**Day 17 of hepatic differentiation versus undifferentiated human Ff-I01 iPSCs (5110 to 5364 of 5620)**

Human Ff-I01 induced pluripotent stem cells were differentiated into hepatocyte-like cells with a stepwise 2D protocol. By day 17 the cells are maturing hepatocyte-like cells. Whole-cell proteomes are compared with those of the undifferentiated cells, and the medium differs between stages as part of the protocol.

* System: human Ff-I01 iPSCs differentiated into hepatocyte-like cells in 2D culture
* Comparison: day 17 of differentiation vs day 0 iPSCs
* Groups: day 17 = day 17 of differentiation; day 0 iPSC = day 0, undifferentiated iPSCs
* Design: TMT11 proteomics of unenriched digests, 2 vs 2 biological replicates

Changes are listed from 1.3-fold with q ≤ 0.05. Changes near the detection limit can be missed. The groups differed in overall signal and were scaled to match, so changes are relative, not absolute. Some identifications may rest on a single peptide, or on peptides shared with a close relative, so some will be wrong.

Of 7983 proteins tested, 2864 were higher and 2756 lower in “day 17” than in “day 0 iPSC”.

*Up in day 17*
* NSF, Vesicle-fusing ATPase [1.9x]
* EML6, Echinoderm microtubule-associated protein-like 6 [1.9x]
* PARD6B, Partitioning defective 6 homolog beta [1.9x]
* GPC6, Glypican-6 [1.9x]
* LCLAT1, Lysocardiolipin acyltransferase 1 [1.9x]
* SYAP1, Synapse-associated protein 1 [1.9x]
* TWF1, Twinfilin-1 [1.9x]
* HSPD1, 60 kDa heat shock protein, mitochondrial [1.9x]
* CDC42BPA, Serine/threonine-protein kinase MRCK alpha [1.9x]
* PPP6R2, Serine/threonine-protein phosphatase 6 regulatory subunit 2 [1.9x]
* FBN2, Fibrillin-2 [1.9x]
* IGLON5, IgLON family member 5 [1.9x]
* BOLA3, BolA-like protein 3 [1.9x]
* ZNF592, Zinc finger protein 592 [1.9x]
* SNAPIN, SNARE-associated protein Snapin [1.9x]
* ZDHHC5, Palmitoyltransferase ZDHHC5 [1.9x]
* MUL1, Mitochondrial ubiquitin ligase activator of NFKB 1 [1.9x]
* ICT1, Peptidyl-tRNA hydrolase ICT1, mitochondrial [1.9x]
* NOL4L, Nucleolar protein 4-like [1.9x]
* RHOA, Transforming protein RhoA [1.9x]
* RCC1L, RCC1-like G exchanging factor-like protein [1.9x]
* KCTD5, BTB/POZ domain-containing protein KCTD5 [1.9x]
* FREM2, FRAS1-related extracellular matrix protein 2 [1.9x]
* VPS52, Vacuolar protein sorting-associated protein 52 homolog [1.9x]
* PPP1R12C, Protein phosphatase 1 regulatory subunit 12C [1.9x]
* MRPL17, Large ribosomal subunit protein bL17m [1.9x]
* PHETA1, Sesquipedalian-1 [1.9x]
* GSTM3, Glutathione S-transferase Mu 3 [1.9x]
* IFT20, Intraflagellar transport protein 20 homolog [1.9x]
* NHERF1, Na(+)/H(+) exchange regulatory cofactor NHE-RF1 [1.9x]
* AMOT, Angiomotin [1.9x]
* SND1, Staphylococcal nuclease domain-containing protein 1 [1.9x]
* BCL7A, B-cell CLL/lymphoma 7 protein family member A [1.9x]
* ALG6, Dolichyl pyrophosphate Man9GlcNAc2 alpha-1,3-glucosyltransferase [1.9x]
* NDUFA11, NADH dehydrogenase [ubiquinone] 1 alpha subcomplex subunit 11 [1.9x]
* PXDN, Peroxidasin homolog [1.9x]
* TRAF7, E3 ubiquitin-protein ligase TRAF7 [1.9x]
* MRPS14, Small ribosomal subunit protein uS14m [1.9x]
* SLC27A1, Long-chain fatty acid transport protein 1 [1.9x]
* TJAP1, Tight junction-associated protein 1 [1.8x]
* AKAP8, A-kinase anchor protein 8 [1.8x]
* ASL, Argininosuccinate lyase [1.8x]
* PPIG, Peptidyl-prolyl cis-trans isomerase G [1.8x]
* HSDL1, Inactive hydroxysteroid dehydrogenase-like protein 1 [1.8x]
* AKAP17A, A-kinase anchor protein 17A [1.8x]
* TPST2, Protein-tyrosine sulfotransferase 2 [1.8x]
* SLC30A9, Proton-coupled zinc antiporter SLC30A9, mitochondrial [1.8x]
* CCDC186, Coiled-coil domain-containing protein 186 [1.8x]
* MRPL1, Large ribosomal subunit protein uL1m [1.8x]
* EXOC8, Exocyst complex component 8 [1.8x]
* COPA, Coatomer subunit alpha [1.8x]
* SNX27, Sorting nexin-27 [1.8x]
* MRPL51, Large ribosomal subunit protein mL51 [1.8x]
* AP2B1, AP-2 complex subunit beta [1.8x]
* LSR, Lipolysis-stimulated lipoprotein receptor [1.8x]
* HNRNPA3, Heterogeneous nuclear ribonucleoprotein A3 [1.8x]
* NOC3L, Nucleolar complex protein 3 homolog [1.8x]
* STAM2, Signal transducing adapter molecule 2 [1.8x]
* ITGB5, Integrin beta-5 [1.8x]
* RAB12, Ras-related protein Rab-12 [1.8x]
* MRPL13, Large ribosomal subunit protein uL13m [1.8x]
* RAB21, Ras-related protein Rab-21 [1.8x]
* PLSCR1, Phospholipid scramblase 1 [1.8x]
* VRK2, Serine/threonine-protein kinase VRK2 [1.8x]
* PCDH7, Protocadherin-7 [1.8x]
* RAB8A, Ras-related protein Rab-8A [1.8x]
* GADD45GIP1, Large ribosomal subunit protein mL64 [1.8x]
* CUL7, Cullin-7 [1.8x]
* AKAP9, A-kinase anchor protein 9 [1.8x]
* MRPL10, Large ribosomal subunit protein uL10m [1.8x]
* TUBB4A, Tubulin beta-4A chain [1.8x]
* ELOA, Elongin-A [1.8x]
* SULT1A1, Sulfotransferase 1A1 [1.8x]
* MTFR1L, Mitochondrial fission regulator 1-like [1.8x]
* THNSL1, Threonine synthase-like 1 [1.8x]
* SH3BGRL2, SH3 domain-binding glutamic acid-rich-like protein 2 [1.8x]
* MTG2, Mitochondrial ribosome-associated GTPase 2 [1.8x]
* FXN, Frataxin, mitochondrial [1.8x]
* CROT, Peroxisomal carnitine O-octanoyltransferase [1.8x]
* ZFYVE16, Zinc finger FYVE domain-containing protein 16 [1.8x]
* ARPC4, Actin-related protein 2/3 complex subunit 4 [1.8x]
* CORO1B, Coronin-1B [1.8x]
* ITGA7, Integrin alpha-7 [1.8x]
* SEC16A, Protein transport protein Sec16A [1.8x]
* MRPL4, 39S ribosomal protein L4, mitochondrial [1.8x]
* PDE4DIP, Myomegalin [1.8x]
* RUFY1, RUN and FYVE domain-containing protein 1 [1.8x]
* SMARCC2, SWI/SNF complex subunit SMARCC2 [1.8x]
* MRPL32, Large ribosomal subunit protein bL32m [1.8x]
* MPRIP, Myosin phosphatase Rho-interacting protein [1.8x]
* MRPL22, 39S ribosomal protein L22, mitochondrial [1.8x]
* ROR2, Tyrosine-protein kinase transmembrane receptor ROR2 [1.8x]
* ACP6, Lysophosphatidic acid phosphatase type 6 [1.8x]
* ACVR1B, Activin receptor type-1B [1.8x]
* NME3, Nucleoside diphosphate kinase 3 [1.8x]
* GRHPR, Glyoxylate reductase/hydroxypyruvate reductase [1.8x]
* ARF1, ADP-ribosylation factor 1 [1.8x]
* CCN1, CCN family member 1 [1.8x]
* ACTR2, Actin-related protein 2 [1.7x]
* CHST14, Carbohydrate sulfotransferase 14 [1.7x]
* TAOK2, Serine/threonine-protein kinase TAO2 [1.7x]
* PXYLP1, 2-phosphoxylose phosphatase 1 [1.7x]
* MYO1B, Unconventional myosin-Ib [1.7x]
* PRAF2, PRA1 family protein 2 [1.7x]
* LYRM7, Complex III assembly factor LYRM7 [1.7x]
* TIMM17B, Mitochondrial import inner membrane translocase subunit Tim17-B [1.7x]
* ARCN1, Coatomer subunit delta [1.7x]
* LRRFIP1, Leucine-rich repeat flightless-interacting protein 1 [1.7x]
* MRPS30, Large ribosomal subunit protein mL65 [1.7x]
* QSOX2, Sulfhydryl oxidase 2 [1.7x]
* TPRG1L, Tumor protein p63-regulated gene 1-like protein [1.7x]
* RCN2, Reticulocalbin-2 [1.7x]
* HK2, Hexokinase-2 [1.7x]
* SPTLC1, Serine palmitoyltransferase 1 [1.7x]
* TBC1D23, TBC1 domain family member 23 [1.7x]
* APAF1, Apoptotic protease-activating factor 1 [1.7x]
* NDUFAF4, NADH dehydrogenase [ubiquinone] 1 alpha subcomplex assembly factor 4 [1.7x]
* PAK4, Serine/threonine-protein kinase PAK 4 [1.7x]
* KANK1, KN motif and ankyrin repeat domain-containing protein 1 [1.7x]
* ESYT1, Extended synaptotagmin-1 [1.7x]
* SURF1, Surfeit locus protein 1 [1.7x]
* FUBP3, Far upstream element-binding protein 3 [1.7x]
* ATP6V1A, V-type proton ATPase catalytic subunit A [1.7x]
* THOC7, THO complex subunit 7 [1.7x]
* SAP18, Histone deacetylase complex subunit SAP18 [1.7x]
* CHCHD3, MICOS complex subunit MIC19 [1.7x]
* NOTCH2, Neurogenic locus notch homolog protein 2 [1.7x]

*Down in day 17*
* AATF, Protein AATF [1.6x]
* RPS6, Small ribosomal subunit protein eS6 [1.6x]
* CHMP1B, Charged multivesicular body protein 1b [1.6x]
* BOD1L1, Biorientation of chromosomes in cell division protein 1-like 1 [1.6x]
* RPL27, Large ribosomal subunit protein eL27 [1.6x]
* ANXA11, Annexin A11 [1.6x]
* LMCD1, LIM and cysteine-rich domains protein 1 [1.6x]
* UBXN6, UBX domain-containing protein 6 [1.6x]
* VPS36, Vacuolar protein-sorting-associated protein 36 [1.6x]
* SREK1, Splicing regulatory glutamine/lysine-rich protein 1 [1.6x]
* NRF1, Nuclear respiratory factor 1 [1.6x]
* ANXA7, Annexin [1.6x]
* EML4, Echinoderm microtubule-associated protein-like 4 [1.6x]
* MICAL1, [F-actin]-monooxygenase MICAL1 [1.6x]
* ARB2A, Cotranscriptional regulator ARB2A [1.6x]
* CIZ1, Cip1-interacting zinc finger protein [1.6x]
* CHMP3, Charged multivesicular body protein 3 [1.6x]
* NDRG2, Protein NDRG2 [1.6x]
* BAG4, BAG family molecular chaperone regulator 4 [1.6x]
* ALDH4A1, Delta-1-pyrroline-5-carboxylate dehydrogenase, mitochondrial [1.6x]
* RPS15, 40S ribosomal protein S15 [1.6x]
* RPS28, Small ribosomal subunit protein eS28 [1.6x]
* SPAG5, Sperm-associated antigen 5 [1.6x]
* NUP205, Nuclear pore complex protein Nup205 [1.6x]
* MED23, Mediator of RNA polymerase II transcription subunit 23 [1.6x]
* TSG101, Tumor susceptibility gene 101 protein [1.6x]
* SF1, Splicing factor 1 [1.6x]
* CTBP1, C-terminal-binding protein 1 [1.6x]
* NUP155, Nuclear pore complex protein Nup155 [1.6x]
* SPART, Spartin [1.6x]
* PES1, Pescadillo homolog [1.6x]
* NPM1, Nucleophosmin [1.6x]
* GSS, Glutathione synthetase [1.6x]
* RNH1, Ribonuclease inhibitor [1.6x]
* PRPF18, Pre-mRNA-splicing factor 18 [1.6x]
* BMS1, Ribosome biogenesis protein BMS1 homolog [1.6x]
* POLR2I, DNA-directed RNA polymerase II subunit RPB9 [1.6x]
* ZC3H13, Zinc finger CCCH domain-containing protein 13 [1.6x]
* IGF2BP3, Insulin-like growth factor 2 mRNA-binding protein 3 [1.6x]
* BRK1, Protein BRICK1 [1.6x]
* PPIH, Peptidyl-prolyl cis-trans isomerase H [1.6x]
* RFC1, Replication factor C subunit 1 [1.6x]
* LYPLA2, Acyl-protein thioesterase 2 [1.6x]
* RAD23B, UV excision repair protein RAD23 homolog B [1.6x]
* CRK, Adapter molecule crk [1.6x]
* FAU, 40S ribosomal protein S30 [1.6x]
* TXLNA, Alpha-taxilin [1.6x]
* PEBP1, Phosphatidylethanolamine-binding protein 1 [1.6x]
* DNM2, Dynamin-2 [1.6x]
* PRKRIP1, PRKR-interacting protein 1 [1.6x]
* RRP15, RRP15-like protein [1.6x]
* CAB39, Calcium-binding protein 39 [1.6x]
* SNX12, Sorting nexin-12 [1.6x]
* PUM3, Pumilio homolog 3 [1.6x]
* SYNRG, Synergin gamma [1.6x]
* ARMC8, Armadillo repeat-containing protein 8 [1.6x]
* MYBBP1A, Myb-binding protein 1A [1.6x]
* RTCA, RNA 3'-terminal phosphate cyclase [1.6x]
* POLR2F, DNA-directed RNA polymerases I, II, and III subunit RPABC2 [1.6x]
* RPL3, Large ribosomal subunit protein uL3 [1.6x]
* MAGOH, Protein mago nashi homolog [1.6x]
* NAA35, N-alpha-acetyltransferase 35, NatC auxiliary subunit [1.6x]
* RBM4, RNA-binding protein 4 [1.6x]
* ZMYND8, MYND-type zinc finger-containing chromatin reader ZMYND8 [1.6x]
* TBRG4, FAST kinase domain-containing protein 4 [1.6x]
* CGNL1, Cingulin-like protein 1 [1.6x]
* BPNT1, 3'(2'),5'-bisphosphate nucleotidase 1 [1.6x]
* SEC13, Protein SEC13 homolog [1.6x]
* SF3A3, Splicing factor 3A subunit 3 [1.6x]
* RCL1, RNA 3'-terminal phosphate cyclase-like protein [1.6x]
* C1D, Nuclear nucleic acid-binding protein C1D [1.6x]
* MRE11, Double-strand break repair protein MRE11 [1.6x]
* PARD3, Partitioning defective 3 homolog [1.6x]
* LAP3, Cytosol aminopeptidase [1.6x]
* ANGEL2, Protein angel homolog 2 [1.6x]
* HDGFL3, Hepatoma-derived growth factor-related protein 3 [1.6x]
* DCTN1, Dynactin subunit 1 [1.6x]
* CDV3, Protein CDV3 homolog [1.6x]
* U2SURP, U2 snRNP-associated SURP motif-containing protein [1.6x]
* VWA9, von Willebrand factor A domain-containing protein 9 [1.5x]
* SNX6, Sorting nexin-6 [1.5x]
* SAP130, Histone deacetylase complex subunit SAP130 [1.5x]
* NOM1, Nucleolar MIF4G domain-containing protein 1 [1.5x]
* ME1, NADP-dependent malic enzyme [1.5x]
* MOB4, MOB-like protein phocein [1.5x]
* RPRD1B, Regulation of nuclear pre-mRNA domain-containing protein 1B [1.5x]
* PMM2, Phosphomannomutase 2 [1.5x]
* SFN, 14-3-3 protein sigma [1.5x]
* MYO9B, Unconventional myosin-IXb [1.5x]
* MIOS, GATOR2 complex protein MIOS [1.5x]
* PCID2, PCI domain-containing protein 2 [1.5x]
* ARHGAP35, Rho GTPase-activating protein 35 [1.5x]
* RRP1B, Ribosomal RNA processing protein 1 homolog B [1.5x]
* NAT10, RNA cytidine acetyltransferase [1.5x]
* DHX16, Pre-mRNA-splicing factor ATP-dependent RNA helicase DHX16 [1.5x]
* MED4, Mediator of RNA polymerase II transcription subunit 4 [1.5x]
* NSUN5, 28S rRNA (cytosine-C(5))-methyltransferase [1.5x]
* TSC2, Tuberin [1.5x]
* SELENBP1, Methanethiol oxidase [1.5x]
* RPL35, Large ribosomal subunit protein uL29 [1.5x]
* SRP72, Signal recognition particle subunit SRP72 [1.5x]
* ILF3, Interleukin enhancer-binding factor 3 [1.5x]
* HEBP2, Heme-binding protein 2 [1.5x]
* H1-10, Histone H1.10 [1.5x]
* STRIP1, Striatin-interacting protein 1 [1.5x]
* WTAP, Pre-mRNA-splicing regulator WTAP [1.5x]
* C3orf17, Uncharacterized protein C3orf17 [1.5x]
* STXBP4, Syntaxin-binding protein 4 [1.5x]
* PPP1R8, Nuclear inhibitor of protein phosphatase 1 [1.5x]
* TP53BP1, TP53-binding protein 1 [1.5x]
* SMARCA4, SWI/SNF-related matrix-associated actin-dependent regulator of chromatin subfamily A member 4 [1.5x]
* PRKAG1, 5'-AMP-activated protein kinase subunit gamma-1 [1.5x]
* CHD4, Chromodomain-helicase-DNA-binding protein 4 [1.5x]
* UBL5, Ubiquitin-like protein 5 [1.5x]
* CDK18, Cyclin-dependent kinase 18 [1.5x]
* ACTN1, Alpha-actinin-1 [1.5x]
* WASHC2A, WASH complex subunit 2A [1.5x]
* SNX5, Sorting nexin-5 [1.5x]
* MGMT, Methylated-DNA--protein-cysteine methyltransferase [1.5x]
* CAPN1, Calpain-1 catalytic subunit [1.5x]
* VIRMA, Protein virilizer homolog [1.5x]
* HNRNPAB, Heterogeneous nuclear ribonucleoprotein A/B [1.5x]
* MTERF3, Transcription termination factor 3, mitochondrial [1.5x]
* PLPBP, Pyridoxal phosphate homeostasis protein [1.5x]
* UTP11, Probable U3 small nucleolar RNA-associated protein 11 [1.5x]
* PSMB7, Proteasome subunit beta type-7 [1.5x]
* TBL1XR1, F-box-like/WD repeat-containing protein TBL1XR1 [1.5x]
* TASOR, Protein TASOR [1.5x]